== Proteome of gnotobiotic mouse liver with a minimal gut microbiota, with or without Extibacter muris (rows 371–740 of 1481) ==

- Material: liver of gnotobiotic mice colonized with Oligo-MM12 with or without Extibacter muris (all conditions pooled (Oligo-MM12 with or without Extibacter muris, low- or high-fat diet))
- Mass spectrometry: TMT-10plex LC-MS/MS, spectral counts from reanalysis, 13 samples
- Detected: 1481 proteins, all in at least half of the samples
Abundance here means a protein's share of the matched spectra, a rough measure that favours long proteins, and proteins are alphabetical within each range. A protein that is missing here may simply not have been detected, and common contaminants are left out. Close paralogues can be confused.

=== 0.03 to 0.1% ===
- Aass (Alpha-aminoadipic semialdehyde synthase, mitochondrial)
- Abat (4-aminobutyrate aminotransferase, mitochondrial)
- Abcd3 (ATP-binding cassette sub-family D member 3)
- Abcf1 (ATP-binding cassette sub-family F member 1)
- Acaa1a (3-ketoacyl-CoA thiolase A, peroxisomal)
- Acadm (Medium-chain specific acyl-CoA dehydrogenase, mitochondrial)
- Acadvl (Very long-chain specific acyl-CoA dehydrogenase, mitochondrial)
- Acly (ATP-citrate synthase)
- Aco1 (Cytoplasmic aconitate hydratase)
- Acot13 (Acyl-coenzyme A thioesterase 13)
- Acsf2 (Medium-chain acyl-CoA ligase ACSF2, mitochondrial)
- Acsl5 (Long-chain-fatty-acid--CoA ligase 5)
- Acy1 (Aminoacylase-1)
- Adi1 (Acireductone dioxygenase)
- Agmat (Guanidino acid hydrolase, mitochondrial)
- Agxt (Alanine--glyoxylate aminotransferase)
- Aifm1 (Apoptosis-inducing factor 1, mitochondrial)
- Aimp1 (Aminoacyl tRNA synthase complex-interacting multifunctional protein 1)
- Akr1c13 (Aldo-keto reductase family 1 member C13)
- Akr1c14 (3-alpha-hydroxysteroid dehydrogenase type 1)
- Akr7a2 (Aflatoxin B1 aldehyde reductase member 2)
- Aldh8a1 (2-aminomuconic semialdehyde dehydrogenase)
- Aldoa (Fructose-bisphosphate aldolase A)
- Alyref (THO complex subunit 4)
- Amacr (Alpha-methylacyl-CoA racemase)
- Anxa5 (Annexin A5)
- Anxa6 (Annexin A6)
- Apoc1 (Apolipoprotein C-I)
- Apoc3 (Apolipoprotein C-III)
- Apoh (Beta-2-glycoprotein 1)
- Arf1 (ADP-ribosylation factor 1)
- Arfgap2 (ADP-ribosylation factor GTPase-activating protein 2)
- Arglu1 (Arginine and glutamate-rich protein 1)
- Atox1 (Copper transport protein ATOX1)
- Atp5f1c (ATP synthase F(1) complex subunit gamma, mitochondrial)
- Atp5f1d (ATP synthase F(1) complex subunit delta, mitochondrial)
- Atp5if1 (ATPase inhibitor, mitochondrial)
- Atp5me (ATP synthase F(0) complex subunit e, mitochondrial)
- Atp5mg (ATP synthase F(0) complex subunit g, mitochondrial)
- Atp5pb (ATP synthase peripheral stalk subunit b, mitochondrial)
- Bckdha (2-oxoisovalerate dehydrogenase subunit alpha, mitochondrial)
- Bclaf1 (Bcl-2-associated transcription factor 1)
- Blvrb (Flavin reductase (NADPH))
- Bola1 (BolA-like protein 1)
- Bola3 (BolA-like protein 3)
- Bsg (Basigin)
- Btf3 (Transcription factor BTF3)
- C1qbp (Complement component 1 Q subcomponent-binding protein, mitochondrial)
- Ca2 (Carbonic anhydrase 2)
- Carhsp1 (Calcium-regulated heat stable protein 1)
- Cavin2 (Caveolae-associated protein 2)
- Cbr1 (Carbonyl reductase [NADPH] 1)
- Cbs (Cystathionine beta-synthase)
- Cbx3 (Chromobox protein homolog 3)
- Ccs (Copper chaperone for superoxide dismutase)
- Cct2 (T-complex protein 1 subunit beta)
- Cct5 (T-complex protein 1 subunit epsilon)
- Cdc42 (Cell division control protein 42 homolog)
- Ceacam1 (Cell adhesion molecule CEACAM1)
- Ces2e (Pyrethroid hydrolase Ces2e)
- Chchd2 (Coiled-coil-helix-coiled-coil-helix domain-containing protein 2)
- Chmp4b (Charged multivesicular body protein 4b)
- Chmp5 (Charged multivesicular body protein 5)
- Chp1 (Calcineurin B homologous protein 1)
- Ciapin1 (Anamorsin)
- Cisd1 (CDGSH iron-sulfur domain-containing protein 1)
- Clint1 (Clathrin interactor 1)
- Clta (Clathrin light chain A)
- Clybl (Citramalyl-CoA lyase, mitochondrial)
- Cmbl (Carboxymethylenebutenolidase homolog)
- Cmpk1 (UMP-CMP kinase)
- Cnbp (CCHC-type zinc finger nucleic acid binding protein)
- Col1a1 (Collagen alpha-1(I) chain)
- Col1a2 (Collagen alpha-2(I) chain)
- Col6a1 (Collagen alpha-1(VI) chain)
- Comt (Catechol O-methyltransferase)
- Coq8a (Atypical kinase COQ8A, mitochondrial)
- Coq9 (Ubiquinone biosynthesis protein COQ9, mitochondrial)
- Cox4i1 (Cytochrome c oxidase subunit 4 isoform 1, mitochondrial)
- Cox6a1 (Cytochrome c oxidase subunit 6A1, mitochondrial)
- Cox6c (Cytochrome c oxidase subunit 6C)
- Cpox (Oxygen-dependent coproporphyrinogen-III oxidase, mitochondrial)
- Cpped1 (Serine/threonine-protein phosphatase CPPED1)
- Creld2 (Protein disulfide isomerase Creld2)
- Crip2 (Cysteine-rich protein 2)
- Crkl (Crk-like protein)
- Cs (Citrate synthase, mitochondrial)
- Csrp3 (Cysteine and glycine-rich protein 3)
- Cstb (Cystatin-B)
- Cth (Cystathionine gamma-lyase)
- Ctsb (Cathepsin B)
- Ctsh (Pro-cathepsin H)
- Cyb5r3 (NADH-cytochrome b5 reductase 3)
- Cyc1 (Cytochrome c1, heme protein, mitochondrial)
- Cyp1a2 (Cytochrome P450 1A2)
- Cyp2c29 (Cytochrome P450 2C29)
- Cyp2d26 (Cytochrome P450 2D26)
- Cyp2d9 (Cytochrome P450 2D9)
- Czib (CXXC motif containing zinc binding protein)
- Dazap1 (DAZ-associated protein 1)
- Dbnl (Drebrin-like protein)
- Dctn2 (Dynactin subunit 2)
- Ddah1 (N(G),N(G)-dimethylarginine dimethylaminohydrolase 1)
- Ddrgk1 (DDRGK domain-containing protein 1)
- Decr1 (2,4-dienoyl-CoA reductase [(3E)-enoyl-CoA-producing], mitochondrial)
- Dhtkd1 (2-oxoadipate dehydrogenase complex component E1)
- Dnaja1 (DnaJ homolog subfamily A member 1)
- Dstn (Destrin)
- Eci1 (Enoyl-CoA delta isomerase 1, mitochondrial)
- Eci2 (Enoyl-CoA delta isomerase 2)
- Eef1g (Elongation factor 1-gamma)
- Egfr (Epidermal growth factor receptor)
- Eif1 (Eukaryotic translation initiation factor 1)
- Eif1a (Eukaryotic translation initiation factor 1A)
- Eif2s2 (Eukaryotic translation initiation factor 2 subunit 2)
- Eif3a (Eukaryotic translation initiation factor 3 subunit A)
- Eif4g1 (Eukaryotic translation initiation factor 4 gamma 1)
- Eif5 (Eukaryotic translation initiation factor 5)
- Elavl1 (ELAV-like protein 1)
- Epn1 (Epsin-1)
- Eppk1 (Epiplakin)
- Erc1 (ELKS/Rab6-interacting/CAST family member 1)
- Erh (Enhancer of rudimentary homolog)
- Erp29 (Endoplasmic reticulum resident protein 29)
- Erp44 (Endoplasmic reticulum resident protein 44)
- Esd (S-formylglutathione hydrolase)
- Ethe1 (Persulfide dioxygenase ETHE1, mitochondrial)
- Ewsr1 (RNA-binding protein EWS)
- Fabp4 (Fatty acid-binding protein, adipocyte)
- Fahd1 (Oxaloacetate tautomerase FAHD1, mitochondrial)
- Fgb (Fibrinogen beta chain)
- Fgg (Fibrinogen gamma chain)
- Fis1 (Mitochondrial fission 1 protein)
- Fkbp2 (Peptidyl-prolyl cis-trans isomerase FKBP2)
- Fmo5 (Flavin-containing monooxygenase 5)
- Fth1 (Ferritin heavy chain)
- Fubp1 (Far upstream element-binding protein 1)
- Fus (RNA-binding protein FUS)
- G3bp1 (Ras GTPase-activating protein-binding protein 1)
- G3bp2 (Ras GTPase-activating protein-binding protein 2)
- Gc (Vitamin D-binding protein)
- Gcdh (Glutaryl-CoA dehydrogenase, mitochondrial)
- Glrx3 (Glutaredoxin-3)
- Glrx5 (Glutaredoxin-related protein 5, mitochondrial)
- Glyat (Glycine N-acyltransferase)
- Gm2a (Ganglioside GM2 activator)
- Gm4952 (Glycine N-acyltransferase-like protein)
- Gmfb (Glia maturation factor beta)
- Gorasp2 (Golgi reassembly-stacking protein 2)
- Gpd2 (Glycerol-3-phosphate dehydrogenase, mitochondrial)
- Gphn (Gephyrin)
- Gpt (Alanine aminotransferase 1)
- Grhpr (Glyoxylate reductase/hydroxypyruvate reductase)
- Grn (Progranulin)
- Gstk1 (Glutathione S-transferase kappa 1)
- Gstm2 (Glutathione S-transferase Mu 2)
- Gsto1 (Glutathione S-transferase omega-1)
- Gulo (L-gulonolactone oxidase)
- H4c1 (Histone H4)
- Hagh (Hydroxyacylglutathione hydrolase, mitochondrial)
- Hdgfl2 (Hepatoma-derived growth factor-related protein 2)
- Hgd (Homogentisate 1,2-dioxygenase)
- Hibadh (3-hydroxyisobutyrate dehydrogenase, mitochondrial)
- Hibch (3-hydroxyisobutyryl-CoA hydrolase, mitochondrial)
- Hint2 (Adenosine 5'-monophosphoramidase HINT2)
- Hmga1 (High mobility group protein HMG-I/HMG-Y)
- Hmgn2 (Non-histone chromosomal protein HMG-17)
- Hnrnpa1 (Heterogeneous nuclear ribonucleoprotein A1)
- Hnrnpl (Heterogeneous nuclear ribonucleoprotein L)
- Hnrnpu (Heterogeneous nuclear ribonucleoprotein U)
- Hnrnpul1 (Heterogeneous nuclear ribonucleoprotein U-like protein 1)
- Hsd11b1 (11-beta-hydroxysteroid dehydrogenase 1)
- Hsd17b8 ((3R)-3-hydroxyacyl-CoA dehydrogenase)
- Hsd3b5 (NADPH-dependent 3-keto-steroid reductase Hsd3b5)
- Hsp90aa1 (Heat shock protein HSP 90-alpha)
- Hspa1a (Heat shock 70 kDa protein 1A)
- Hspb8 (Heat shock protein beta-8)
- Idh2 (Isocitrate dehydrogenase [NADP], mitochondrial)
- Inmt (Indolethylamine N-methyltransferase)
- Iqgap2 (Ras GTPase-activating-like protein IQGAP2)
- Iscu (Iron-sulfur cluster assembly enzyme ISCU)
- Khk (Ketohexokinase)
- Lactb2 (Endoribonuclease LACTB2)
- Lamp2 (Lysosome-associated membrane glycoprotein 2)
- Larp4 (La-related protein 4)
- Lcp1 (Plastin-2)
- Lman1 (Protein ERGIC-53)
- Lman2 (Vesicular integral-membrane protein VIP36)
- Lpp (Lipoma-preferred partner homolog)
- Lrp1 (Prolow-density lipoprotein receptor-related protein 1)
- Lrrfip1 (Leucine-rich repeat flightless-interacting protein 1)
- Luc7l2 (Putative RNA-binding protein Luc7-like 2)
- Lum (Lumican)
- Lypla1 (Acyl-protein thioesterase 1)
- Lzic (Protein LZIC)
- Matr3 (Matrin-3)
- Mbnl1 (Muscleblind-like protein 1)
- Mcee (Methylmalonyl-CoA epimerase, mitochondrial)
- Mesd (LRP chaperone MESD)
- Mgst1 (Microsomal glutathione S-transferase 1)
- Mif (Macrophage migration inhibitory factor)
- Mix23 (Protein MIX23)
- Mmut (Methylmalonyl-CoA mutase, mitochondrial)
- Mpst (3-mercaptopyruvate sulfurtransferase)
- Mrrf (Ribosome-recycling factor, mitochondrial)
- Msra (Mitochondrial peptide methionine sulfoxide reductase)
- Mtarc2 (Mitochondrial amidoxime reducing component 2)
- Mtpn (Myotrophin)
- Mttp (Microsomal triglyceride transfer protein large subunit)
- Mup17 (Major urinary protein 17)
- Myl12b (Myosin regulatory light chain 12B)
- Naca (Nascent polypeptide-associated complex subunit alpha)
- Ndufa2 (NADH dehydrogenase [ubiquinone] 1 alpha subcomplex subunit 2)
- Ndufa4 (Cytochrome c oxidase subunit NDUFA4)
- Ndufa7 (NADH dehydrogenase [ubiquinone] 1 alpha subcomplex subunit 7)
- Ndufb10 (NADH dehydrogenase [ubiquinone] 1 beta subcomplex subunit 10)
- Ndufb8 (NADH dehydrogenase [ubiquinone] 1 beta subcomplex subunit 8, mitochondrial)
- Ndufs4 (NADH dehydrogenase [ubiquinone] iron-sulfur protein 4, mitochondrial)
- Ndufs5 (NADH dehydrogenase [ubiquinone] iron-sulfur protein 5)
- Ndufs8 (NADH dehydrogenase [ubiquinone] iron-sulfur protein 8, mitochondrial)
- Ndufv3 (NADH dehydrogenase [ubiquinone] flavoprotein 3, mitochondrial)
- Nhp2 (H/ACA ribonucleoprotein complex subunit 2)
- Nipsnap1 (Protein NipSnap homolog 1)
- Nme2 (Nucleoside diphosphate kinase B)
- Nnt (NAD(P) transhydrogenase, mitochondrial)
- Nolc1 (Nucleolar and coiled-body phosphoprotein 1)
- Npc2 (NPC intracellular cholesterol transporter 2)
- Nucks1 (Nuclear ubiquitous casein and cyclin-dependent kinase substrate 1)
- Nudc (Nuclear migration protein nudC)
- Ostf1 (Osteoclast-stimulating factor 1)
- Pabpc4 (Polyadenylate-binding protein)
- Pacsin2 (Protein kinase C and casein kinase substrate in neurons protein 2)
- Palmd (Palmdelphin)
- Pcca (Propionyl-CoA carboxylase alpha chain, mitochondrial)
- Pcdh1 (Protocadherin 1)
- Pck1 (Phosphoenolpyruvate carboxykinase, cytosolic [GTP])
- Pcnp (PEST proteolytic signal-containing nuclear protein)
- Pdap1 (28 kDa heat- and acid-stable phosphoprotein)
- Pdcd5 (Programmed cell death protein 5)
- Pdha1 (Pyruvate dehydrogenase E1 component subunit alpha, somatic form, mitochondrial)
- Pdhb (Pyruvate dehydrogenase E1 component subunit beta, mitochondrial)
- Pdhx (Pyruvate dehydrogenase protein X component, mitochondrial)
- Pdia5 (Protein disulfide-isomerase A5)
- Pdlim1 (PDZ and LIM domain protein 1)
- Pdxk (Pyridoxal kinase)
- Pepd (Xaa-Pro dipeptidase)
- Pfdn2 (Prefoldin subunit 2)
- Pfn1 (Profilin-1)
- Pgam1 (Phosphoglycerate mutase 1)
- Pgls (6-phosphogluconolactonase)
- Phb2 (Prohibitin-2)
- Phpt1 (14 kDa phosphohistidine phosphatase)
- Phyh (Phytanoyl-CoA dioxygenase, peroxisomal)
- Pigr (Polymeric immunoglobulin receptor)
- Pklr (Pyruvate kinase PKLR)
- Plin3 (Perilipin-3)
- Plpbp (Pyridoxal phosphate homeostasis protein)
- Pmm2 (Phosphomannomutase 2)
- Pnpo (Pyridoxine-5'-phosphate oxidase)
- Ppa2 (Inorganic pyrophosphatase 2, mitochondrial)
- Ppid (Peptidyl-prolyl cis-trans isomerase D)
- Prdx3 (Thioredoxin-dependent peroxide reductase, mitochondrial)
- Prrc2c (Protein PRRC2C)
- Psip1 (PC4 and SFRS1-interacting protein)
- Psma1 (Proteasome subunit alpha type-1)
- Psma5 (Proteasome subunit alpha type-5)
- Psmc4 (26S proteasome regulatory subunit 6B)
- Ptbp1 (Polypyrimidine tract-binding protein 1)
- Ptma (Prothymosin alpha)
- Pxn (Paxillin)
- Pym1 (Partner of Y14 and mago)
- Q5EBG8 (Uncharacterized protein C1orf50 homolog)
- Rab11b (Ras-related protein Rab-11B)
- Rab7a (Ras-related protein Rab-7a)
- Rack1 (Small ribosomal subunit protein RACK1)
- Ranbp1 (Ran-specific GTPase-activating protein)
- Rap1a (Ras-related protein Rap-1A)
- Rdh7 (Retinol dehydrogenase 7)
- Reep6 (Receptor expression-enhancing protein 6)
- Rpl10a (Large ribosomal subunit protein uL1)
- Rpl11 (Large ribosomal subunit protein uL5)
- Rpl12 (Large ribosomal subunit protein uL11)
- Rpl17 (Large ribosomal subunit protein uL22)
- Rpl23 (Large ribosomal subunit protein uL14)
- Rpl3 (Large ribosomal subunit protein uL3)
- Rpl31 (Large ribosomal subunit protein eL31)
- Rpl4 (Large ribosomal subunit protein uL4)
- Rpl5 (Large ribosomal subunit protein uL18)
- Rpl8 (Large ribosomal subunit protein uL2)
- Rplp0 (Large ribosomal subunit protein uL10)
- Rpn1 (Dolichyl-diphosphooligosaccharide--protein glycosyltransferase subunit 1)
- Rps10 (Small ribosomal subunit protein eS10)
- Rps14 (Small ribosomal subunit protein uS11)
- Rps15 (Small ribosomal subunit protein uS19)
- Rps18 (Small ribosomal subunit protein uS13)
- Rps2 (Small ribosomal subunit protein uS5)
- Rps20 (Small ribosomal subunit protein uS10)
- Rps28 (Small ribosomal subunit protein eS28)
- Rps3 (Small ribosomal subunit protein uS3)
- Rps4x (Small ribosomal subunit protein eS4)
- Rps5 (Small ribosomal subunit protein uS7)
- Rps6 (Small ribosomal subunit protein eS6)
- Rps8 (Small ribosomal subunit protein eS8)
- S100a9 (Protein S100-A9)
- Safb (Scaffold attachment factor B1)
- Sarnp (SAP domain-containing ribonucleoprotein)
- Sec14l2 (SEC14-like protein 2)
- Sec31a (Protein transport protein Sec31A)
- Sephs2 (Selenide, water dikinase 2)
- Serpina1a (Alpha-1-antitrypsin 1-1)
- Serpina1b (Alpha-1-antitrypsin 1-2)
- Serpina3k (Serine protease inhibitor A3K)
- Sf1 (Splicing factor 1)
- Sgta (Small glutamine-rich tetratricopeptide repeat-containing protein alpha)
- Shmt2 (Serine hydroxymethyltransferase, mitochondrial)
- Shtn1 (Shootin-1)
- Skp1 (S-phase kinase-associated protein 1)
- Slc25a1 (Tricarboxylate transport protein, mitochondrial)
- Slc25a13 (Electrogenic aspartate/glutamate antiporter SLC25A13, mitochondrial)
- Slc27a2 (Long-chain fatty acid transport protein 2)
- Smap (Small acidic protein)
- Snap23 (Synaptosomal-associated protein 23)
- Snd1 (Staphylococcal nuclease domain-containing protein 1)
- Sorbs1 (Sorbin and SH3 domain-containing protein 1)
- Sorbs2 (Sorbin and SH3 domain-containing protein 2)
- Spr (Sepiapterin reductase)
- Sra1 (Steroid receptor RNA activator 1)
- Srrm2 (Serine/arginine repetitive matrix protein 2)
- Srsf2 (Serine/arginine-rich splicing factor 2)
- Srsf3 (Serine/arginine-rich splicing factor 3)
- Srsf4 (Serine/arginine-rich splicing factor 4)
- Ssr1 (Translocon-associated protein subunit alpha)
- Sult1a1 (Sulfotransferase 1A1)
- Sult2a8 (Sulfotransferase 2A8)
- Taf15 (TAF15 RNA polymerase II, TATA box binding protein (TBP)-associated factor)
- Taldo1 (Transaldolase)
- Tbca (Tubulin-specific chaperone A)
- Tcea1 (Transcription elongation factor A protein 1)
- Timm10 (Mitochondrial import inner membrane translocase subunit Tim10)
- Timm13 (Mitochondrial import inner membrane translocase subunit Tim13)
- Timm8a1 (Mitochondrial import inner membrane translocase subunit Tim8 A)
- Timm8b (Mitochondrial import inner membrane translocase subunit Tim8 B)
- Tjp1 (Tight junction protein 1)
- Tmed4 (Transmembrane emp24 domain-containing protein 4)
- Tmod3 (Tropomodulin-3)
- Tmsb4x (Thymosin beta-4)
- Tomm70 (Mitochondrial import receptor subunit TOM70)
- Tpd52 (Tumor protein D52)
- Tpd52l2 (Tumor protein D54)
- Tra2b (Transformer-2 protein homolog beta)
- Tubb2a (Tubulin beta-2A chain)
- Txn2 (Thioredoxin, mitochondrial)
- Txndc12 (Thioredoxin domain-containing protein 12)
- U2af2 (Splicing factor U2AF 65 kDa subunit)
- Uba1 (Ubiquitin-like modifier-activating enzyme 1)
- Ube2n (Ubiquitin-conjugating enzyme E2 N)
- Ubqln1 (Ubiquilin-1)
- Ubxn1 (UBX domain-containing protein 1)
- Uchl3 (Ubiquitin carboxyl-terminal hydrolase isozyme L3)
- Ugdh (UDP-glucose 6-dehydrogenase)
- Ugt1a1 (UDP-glucuronosyltransferase 1A1)
- Ugt2b1 (UDP-glucuronosyltransferase)
- Ugt2b17 (UDP-glucuronosyltransferase 2B17)
- Uqcrh (Cytochrome b-c1 complex subunit 6, mitochondrial)
- Urad (2-oxo-4-hydroxy-4-carboxy-5-ureidoimidazoline decarboxylase)
- Urah (5-hydroxyisourate hydrolase)
- Vapb (Vesicle-associated membrane protein-associated protein B)
- Ywhag (14-3-3 protein gamma)
- Ywhaz (14-3-3 protein zeta/delta)
- Zc3h15 (Zinc finger CCCH domain-containing protein 15)